# HECT and RLD domain-containing E3 ubiquitin protein ligase 4 (herc4), Danio rerio [E7F700]

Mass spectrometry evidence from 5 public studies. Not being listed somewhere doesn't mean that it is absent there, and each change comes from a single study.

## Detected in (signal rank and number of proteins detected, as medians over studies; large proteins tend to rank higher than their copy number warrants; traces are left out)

sperm: no. 1900 of 4700 (1 study)
embryo: no. 3300 of 5700 (2 studies, 1900 to 4800)
larval trunk: no. 3600 of 5700 (1 study)

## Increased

day 28 (late stationary phase) vs day 4 (early exponential phase) [zebrafish PAC2 embryonic cell line cultured cells]: 1.7× (n=3)
day 18 (early stationary phase) vs day 7 (mid-exponential phase) [zebrafish PAC2 embryonic cell line cultured cells]: 1.6× (n=3)